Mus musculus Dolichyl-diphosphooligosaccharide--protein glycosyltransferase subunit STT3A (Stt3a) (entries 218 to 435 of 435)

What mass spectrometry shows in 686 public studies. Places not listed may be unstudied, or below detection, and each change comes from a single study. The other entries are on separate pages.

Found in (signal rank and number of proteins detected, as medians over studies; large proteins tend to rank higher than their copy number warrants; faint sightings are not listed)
aorta: no. 1200 of 3600 (5 studies, 520 to 1400)
ML-1 cells: no. 1700 of 7000 (1 study)
synovial fluid cells: no. 1100 of 3100 (1 study)
cardiac endothelial cells: no. 950 of 2100 (1 study)
oocytes: no. 1300 of 3600 (4 studies, 980 to 1400)
circle of Willis: no. 1300 of 4000 (1 study)
naive CD8+ T cells: no. 1400 of 4700 (2 studies, 1300 to 1600)
lens: no. 1200 of 3100 (2 studies)
monocytic MDSCs: no. 910 of 1900 (1 study)
heart left ventricle: no. 1500 of 5100 (2 studies, 1500 to 1600)
skeletal muscle: no. 1300 of 3600 (11 studies, middle half 1100 to 1700)
8-cell embryo: no. 1400 of 3900 (2 studies, 1100 to 1600)
blood progenitor cells: no. 2000 of 8300 (1 study)
bone marrow pro/pre-B cells: no. 1400 of 4200 (1 study)
bone marrow neutrophils: no. 1400 of 4000 (3 studies, 870 to 1400)
neuroblastoma tumor: no. 2000 of 8200 (2 studies, 950 to 3100)
tendon: no. 1100 of 2300 (1 study)
tibialis anterior muscle: no. 1100 of 2400 (2 studies, 1000 to 1200)
cultured hippocampal neurons: no. 1500 of 4400 (1 study)
saliva: no. 1200 of 2700 (1 study)
hippocampal CA pyramidal cell layer: no. 1400 of 3800 (1 study)
Pfa1 cells: no. 1500 of 4100 (1 study)
lung tumor-derived cells: no. 990 of 1800 (1 study)
lung neutrophils: no. 1500 of 4000 (2 studies, 580 to 2400)
triceps brachii muscle: no. 1100 of 2000 (1 study)
colon crypt stem cells: no. 960 of 1600 (1 study)
mixed forebrain culture: no. 1400 of 3300 (1 study)
ear dermis: no. 1100 of 2000 (1 study)
neocortex: no. 1700 of 5100 (1 study)
3T3-L1 adipocytes: no. 1300 of 3000 (1 study)
cecum: no. 1600 of 4200 (1 study)
aortic arch: no. 1100 of 1900 (2 studies, 920 to 1300)
neural retina: no. 2000 of 6200 (2 studies, 1900 to 2100)
cerebellum: no. 2000 of 6300 (6 studies, 1600 to 4300)
thalamus: no. 2400 of 8800 (1 study)
full-grown oocytes: no. 1600 of 3800 (2 studies, 1100 to 2100)
muscle: no. 1500 of 3500 (2 studies, 760 to 2300)
RIL-175 cells: no. 1100 of 1900 (1 study)
CT26 cells: no. 1200 of 2100 (1 study)
pancreatic cancer organoids: no. 1900 of 5100 (1 study)
MH22a cells: no. 2100 of 6300 (1 study)
embryonic cerebral cortex: no. 2100 of 6200 (2 studies, 930 to 3300)
heart: no. 1800 of 4500 (20 studies, middle half 1200 to 2300)
spermatogonia: no. 2100 of 5900 (2 studies, 1500 to 2700)
2-cell embryo: no. 1300 of 2200 (1 study)
gastrocnemius muscle: no. 1600 of 3400 (5 studies, 1100 to 1800)
prefrontal cortex: no. 2100 of 5600 (4 studies, 1700 to 2600)
kidney (Mus musculus with Mouse kidney parvovirus): no. 1300 of 2100 (1 study)
brown adipose tissue: no. 1900 of 4700 (7 studies, 1500 to 2800)
cortico-hippocampal neurons: no. 1800 of 3800 (1 study)
spinal cord: no. 2100 of 5300 (2 studies, 1500 to 2700)
brain: no. 2200 of 5900 (28 studies, middle half 1600 to 2600)
hypothalamus: no. 2300 of 6300 (3 studies, 1800 to 2500)
striatum: no. 2500 of 7200 (4 studies, 2300 to 4200)
left ventricle: no. 2000 of 4800 (3 studies, 2000 to 2100)
Pfa1 embryonic fibroblasts: no. 1300 of 1900 (1 study)
brainstem: no. 2100 of 5000 (2 studies, 1600 to 2500)
primary myoblasts: no. 2100 of 5000 (2 studies, 430 to 3800)
hippocampus: no. 2200 of 5300 (21 studies, middle half 1900 to 2700)
CGR8 cells: no. 2300 of 6000 (1 study)
retina: no. 2100 of 4800 (7 studies, 1400 to 2700)
cortical neurons (Mus musculus with West Nile virus): no. 2200 of 4800 (1 study)
soleus muscle: no. 2200 of 4900 (4 studies, 1300 to 2500)
retinal progenitor cells: no. 2200 of 4700 (1 study)
cerebral cortex: no. 2300 of 5000 (13 studies, middle half 1900 to 3200)
cardiomyocytes: no. 2000 of 3900 (2 studies, 760 to 3300)
mIMCD-3 cells: no. 2300 of 5100 (2 studies, 2000 to 2600)
right ventricle: no. 2200 of 4800 (2 studies, 2100 to 2400)
fetal liver HSPCs: no. 2000 of 3800 (1 study)
dentate gyrus granule cell layer: no. 2000 of 3700 (1 study)
corpus callosum: no. 2400 of 5100 (2 studies, 2000 to 2900)
left atrium: no. 2500 of 5300 (2 studies, 1900 to 3100)
mast cells: no. 2800 of 6600 (1 study)
right atrium: no. 2600 of 5500 (2 studies, 1900 to 3200)
kidney medullary cells: no. 2300 of 4200 (1 study)
preMegE bone marrow progenitors: no. 2300 of 4200 (1 study)
oocytes and preimplantation embryos: no. 1800 of 2600 (1 study)
preCFU-E bone marrow progenitors: no. 2500 of 4400 (1 study)
ventral tegmental area: no. 2200 of 3200 (1 study)
hippocampal graft (Homo sapiens with Mus musculus): no. 3400 of 7600 (1 study)
induced regulatory T cells: no. 2600 of 3800 (1 study)
E0771 cells: no. 3600 of 6000 (1 study)
pluripotent stem cells: no. 3900 of 7000 (1 study)

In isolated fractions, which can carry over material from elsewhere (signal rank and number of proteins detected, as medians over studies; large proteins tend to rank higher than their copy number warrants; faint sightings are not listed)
embryonic stem cells, cell surface: no. 59 of 1000 (1 study)
mesothelial cells, membranes: no. 220 of 6000 (1 study)
B16-F10 cells, protein aggregates: no. 110 of 1400 (1 study)
lung, extracellular vesicles: no. 160 of 2600 (1 study)
spleen, integral membranes: no. 150 of 2200 (1 study)
intestine, integral membranes: no. 150 of 1900 (1 study)
small intestinal epithelial cells, membranes: no. 320 of 6400 (1 study)
bone marrow, membranes: no. 410 of 8500 (1 study)
embryonic fibroblasts, cell surface: no. 120 of 570 (1 study)
hepatic stellate cells, membranes: no. 330 of 3900 (1 study)
lung, integral membranes: no. 260 of 2200 (1 study)
urinary bladder, integral membranes: no. 240 of 1800 (1 study)
splenic dendritic cells, intracellular compartment: no. 210 of 1500 (1 study)
liver, cytoplasm: no. 480 of 6600 (1 study)
kidney, integral membranes: no. 250 of 1700 (1 study)
testis, extracellular vesicles: no. 130 of 500 (1 study)
placenta, extracellular vesicles: no. 220 of 1200 (1 study)
J774 macrophages, light membranes: no. 340 of 3100 (1 study)
embryonic fibroblasts, membranes: no. 430 of 3700 (1 study)
brown adipocytes, mitochondria: no. 420 of 3200 (1 study)
testis, 80S ribosomes: no. 280 of 1400 (1 study)
liver, mitochondria: no. 360 of 2000 (4 studies, 230 to 380)
neocortex, polysomes: no. 350 of 2000 (1 study)
intestinal organoids, mitochondria: no. 420 of 2700 (1 study)
M1 myeloid leukemia cells, cell surface: no. 230 of 800 (1 study)
adipocytes, extracellular vesicles: no. 360 of 1800 (1 study)
C2C12 cells, cytoplasm: no. 710 of 6900 (1 study)
pancreas, extracellular matrix-enriched fraction: no. 310 of 1200 (1 study)
pluripotent stem cells, chromatin: no. 720 of 5600 (1 study)
tail tendon, high salt/SDS extract: no. 340 of 1100 (1 study)
splenic dendritic cells, plasma membrane: no. 390 of 1400 (1 study)
brain microvessels, microvascular fragments: no. 1000 of 9100 (1 study)
bone marrow-derived macrophages, phagosomes: no. 500 of 2100 (1 study)
kidney, extracted fraction: no. 530 of 2300 (1 study)
induced regulatory T cells, cell surface: no. 540 of 2400 (1 study)
primary myoblasts, cytoplasm: no. 700 of 3800 (1 study)
brain, membranes: no. 770 of 4300 (2 studies, 690 to 850)
stem cells, chromatin: no. 800 of 4300 (1 study)
liver, nuclear extract: no. 1000 of 6500 (1 study)
pancreas, soluble fraction: no. 840 of 4000 (1 study)
embryonic stem cells, nuclear extract: no. 830 of 3800 (1 study)
neocortex, 80S ribosomes: no. 650 of 2200 (1 study)
liver, membranes: no. 850 of 3500 (1 study)
liver, post-nuclear supernatant: no. 930 of 3800 (1 study)
brown adipose tissue, mitochondria: no. 1100 of 4300 (1 study)
cerebral cortex, synaptosomes: no. 1100 of 4800 (1 study)
C2C12 cells, nucleus: no. 1300 of 5800 (1 study)
T-cell blasts, exosomes: no. 1000 of 3500 (1 study)
GT1-7 cells, mitochondria: no. 1000 of 3400 (1 study)
brain, extracellular vesicles: no. 1100 of 3700 (1 study)
embryonic stem cells, nucleus: no. 1500 of 6700 (1 study)
hippocampus, synaptosomes: no. 1300 of 4800 (1 study)
striatum, synaptosomes: no. 2000 of 7800 (1 study)
lung, nuclear extract: no. 2000 of 7400 (1 study)
gonadal white adipocytes, culture medium: no. 2000 of 6900 (1 study)

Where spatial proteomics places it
endoplasmic reticulum and golgi apparatus: E14TG2a cells
endoplasmic reticulum: cortical neurons

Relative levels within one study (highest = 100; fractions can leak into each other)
right atrium 100, left atrium 94, right ventricle 27, left ventricle 16
podocytes 100, mesangial cells 60, glomerular endothelial cells 44
liver 100, kidney 33, brain 17
intestinal crypt (Paneth cell-enriched) 100, intestinal villus 61, intestinal smooth muscle 37
lung 100, spleen 50, thymus 49, kidney 40
liver 100, kidney 44, brain 22
stomach 100, large intestine 86, liver 79, spleen 69, down to heart 20
paw skin 100, dorsal root ganglion 46, sciatic nerve 22, dorsal spinal cord 20
fractions of neural stem cells: nucleus 100, whole 79, cytosol 14
fractions of 4T1 cells: motile vesicles 100, 2800 g pellet 80, blebbisomes 66, large extracellular vesicles 26, down to small extracellular vesicles 2

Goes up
high-fat diet vs normal chow diet [aorta arch of adult male Ldlr-/- mice]: 1.8-fold (n=5)
high-fat diet vs regular chow diet, 6 months [aorta of Ldlr-deficient mice]: 2.2-fold (n=4)
activated vs naive [primary B cells from mouse lymph nodes]: 1.6-fold (n=3)
anti-CD40 + IL-4 (40 h) vs naive [B cells purified from lymph nodes of adult C57BL/6 mice]: 1.6-fold (n=3)
anti-IgM + anti-CD40 + IL-4 (40 h) vs naive [B cells purified from lymph nodes of adult C57BL/6 mice]: 1.6-fold (n=3)
blastocyst vs full-grown oocyte [blastocysts from C57BL/6J female x PWK/PhJ male mice, cultured in vitro from 8-cell embryos vs full-grown oocytes of C57BL/6J female mice]: 2.1-fold (n=2)
mTOR inhibitor (5 days) vs normal E4.5 [single pre-implantation mouse embryos]: 2.2-fold (n=4)
leukemia with homozygous mutant IL7R vs control pro/pre-B cells [sorted CD45-intermediate B220-intermediate IgM-negative pro- and pre-B cell precursors from bone marrow of mice]: 1.6-fold (n=3)
sorafenib vs DMSO [C2C12 mouse myotubes]: 1.7-fold (n=3)
CD3/CD28 activation for 24 h vs non-stimulated, empty vector [primary CD4+ T cells from mice transduced with an empty vector]: 1.5-fold (n=4)
lysolecithin lesion at 7 dpi vs no injection [corpus callosum of mice]: 1.5-fold (n=4)
lysolecithin lesion at 14 dpi vs no injection [corpus callosum of mice]: 1.5-fold (n=5)
ZNG1 mutant vs wild type, both with Beng50 [cultured mouse cells with mutant ZNG1 vs cultured mouse cells with wild-type ZNG1]: 1.5-fold (n=4)
CYLD-deficient vs wild-type, day 3 of reprogramming [mouse embryonic fibroblasts and early iPSC colonies during reprogramming with Yamanaka factors]: 2-fold (n=3)
hypoxia (10% O2) 24 h vs normoxia [mouse HL-1 cardiomyocyte cells]: 8.4-fold (n=3)
day 4 neutrophils vs day 0 progenitors, control cells [neutrophils differentiated from mouse Hoxb8 cells for 4 days vs mouse Hoxb8 cell-derived progenitors, before differentiation]: 1.8-fold (n=3)
DEN-induced tumor vs saline-treated liver [mitochondria isolated from liver of adult C3H/HeJ mice]: 2-fold (n=8)
DEN-induced tumor vs nontumor tissue of DEN-treated mice [mitochondria isolated from liver of adult C3H/HeJ mice]: 2.8-fold (n=9)
Apc/Smad4 intestinal cancer cachexia vs wild-type littermates, females [liver of C57BL/6N-background mice]: 1.4-fold (n=2)
Apc/Smad4 intestinal cancer cachexia vs wild-type littermates, males [liver of C57BL/6N-background mice]: 1.4-fold (n=2)
SEKI melanoma xenograft cachexia vs tumour-free controls, females [liver of BALB/c nude mice]: 1.5-fold (n=2)
IgE, IL-4 and IL-33 vs untreated [cultured primary mouse mast cells]: 2.1-fold (n=4)
E15.5 vs E14 [neocortex lysate of CD-1 mice]: 2-fold (n=3)
cycloheximide vs control [mouse NIH/3T3 fibroblasts]: 1.6-fold (n=4)
Maea conditional knockout (Vav1-Cre) vs wild type [sorted blood reticulocytes of mice]: 1.4-fold (n=2)
Pkp2 conditional knockout vs control [right ventricle of mice]: 1.5-fold (n=5)
zygotene vs leptotene spermatocytes [sorted male germ cells from mouse testis]: 2.3-fold (n=3)
activated (CD11a-positive) vs control (CD11a-negative) CD4+ T cells, in wild-type mice [flow-sorted splenic CD4+ T cells from Plasmodium chabaudi-infected mice at day 6 of infection]: 1.5-fold (n=3)
glutamatergic neuron-specific Fbxo7 knockout vs wild type [synaptic membrane fraction from striatum of mice]: 2-fold (n=3)
hypoxia vs normoxia, wild type [murine T cells]: 1.6-fold (n=4)

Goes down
obese vs lean mice, SEC-isolated AdEVs [adipocyte-derived extracellular vesicles from epididymal white adipose tissue of male C57BL/6J mice, isolated by size-exclusion chromatography]: 2-fold (n=4)
4 weeks vs 1 week of age [brain of C57BL/6J mice]: 1.6-fold (n=9)
48 h of epiblast-like cell induction vs untreated [mouse embryonic stem cells (E14TG2a) differentiated towards epiblast-like cells]: 1.6-fold (n=4)
72 h of epiblast-like cell induction vs untreated [mouse embryonic stem cells (E14TG2a) differentiated towards epiblast-like cells]: 1.8-fold (n=4)
COX10 knockout vs wild type [gastrocnemius muscle of adult male mice]: 1.6-fold (n=3)
LPS (6 h) vs untreated, in MARCKS knockout cells [immortalized mouse macrophages with CRISPR MARCKS knockout]: 1.6-fold (n=3)
advanced NASH (fibrotic) vs normal [liver of mice]: 1.5-fold (n=8)
day 21 vs day 7 of osteogenic differentiation [matrix vesicles isolated from extracellular matrix of MC3T3-E1 mouse osteoblast cultures]: 1.7-fold (n=3)
14-week-old vs 4-week-old females [sciatic nerve of C57BL/6J mice]: 1.5-fold (n=3)
oim/oim vs wild type, C57BL/6J background [tail tendon of 18-week-old female C57BL/6J mice, high-salt and SDS extract fraction]: 2.4-fold (n=3)

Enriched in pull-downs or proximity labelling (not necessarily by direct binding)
astrocyte TurboID endfoot pull-down vs tdTomato control pull-down, both LPS-injected [streptavidin pull-downs of biotinylated proteins from isolated cortical blood vessels of adult mice with astrocyte-specific AAV expression]: 2.5-fold (n=3)
UV cross-linked vs non-cross-linked, wild type [RNA-bound peptides from brain cells of 12-week-old wild-type and R6/2 Huntington's disease model mice]: quantified only in WT UV (n=5)
UV cross-linked vs non-cross-linked, R6/2 model [RNA-bound peptides from brain cells of 12-week-old wild-type and R6/2 Huntington's disease model mice]: quantified only in HD UV (n=5)
TurboID-expressing cells vs untransduced cells, both with biotin and PBS [streptavidin pull-downs of biotinylated proteins from BV-2 mouse microglia expressing TurboID alone vs streptavidin pull-downs of biotinylated proteins from untransduced BV-2 mouse microglia]: 5.5-fold (n=3)
CD3ζ-OST pull-down vs untagged control, both stimulated with N4 for 30 s [Strep-Tactin pull-downs from short-term expanded OT-I CD8+ T cells of mice]: 3-fold (n=3)
MECP2 BioID pull-down vs luciferase BioID control [BioID streptavidin pull-downs from cultured mouse cortical neurons]: 2.2-fold (n=3)
hydroxylamine-treated vs no-hydroxylamine control, untreated cells [acyl-biotin exchange pull-downs from immortalized mouse bone marrow-derived macrophages]: 3.1-fold (n=3)
RACK2 pull-down vs beads without RACK2 [pull-downs with avidin beads from mouse liver lysate]: 4.4-fold (n=2)
B2 SINE 3' fragment RNA pull-down vs biotin-only pull-down [sciatic nerve axoplasm of mice, pulled down with biotinylated RNA]: 2.7-fold (n=3)

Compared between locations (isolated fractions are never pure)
MoVes vs small EVs [extracellular vesicles from mouse 4T1 breast cancer cells]: 62-fold higher (n=3)
MoVes vs large EVs [extracellular vesicles from mouse 4T1 breast cancer cells]: 3.4-fold higher (n=3)
isolated brain endothelial cells vs full brain tissue [Mus musculus]: 4.1-fold higher (n=4)
secretory progenitors and deep crypt secretory cells vs stem cells [Mus musculus]: 2.1-fold higher (n=3)
distal vs proximal colon epithelium [Mus musculus]: 1.7-fold lower (n=4)
dorsal spinal cord vs dorsal root ganglia [Mus musculus]: 2.1-fold lower (n=6)
crypt region (Paneth cell-enriched) vs smooth muscle [laser-capture microdissected regions of mouse small intestine]: 2.6-fold higher (n=3)
kidney vs brain [Mus musculus]: 1.9-fold higher (n=2)
kidney vs liver, ZT4 [Mus musculus nuclear extract]: 5-fold lower (n=3)
kidney vs liver, ZT7 [Mus musculus nuclear extract]: 9.7-fold lower (n=3)
left atrium vs left ventricle [heart tissue of mice]: 5.8-fold higher (n=3)
liver vs brain [Mus musculus]: 5.8-fold higher (n=2)
liver vs brain [Mus musculus]: 4.4-fold higher (n=2)
lung vs kidney [Mus musculus]: 2.1-fold higher (n=3)
lung vs liver, ZT7 [Mus musculus nuclear extract]: 4.2-fold lower (n=3)
nucleus vs cytosol [mouse neural stem cells]: 5.9-fold higher (n=4)
podocytes vs endothelial cells [Mus musculus]: 2-fold higher (n=5)
right atrium vs right ventricle [heart tissue of mice]: 3.7-fold higher (n=3)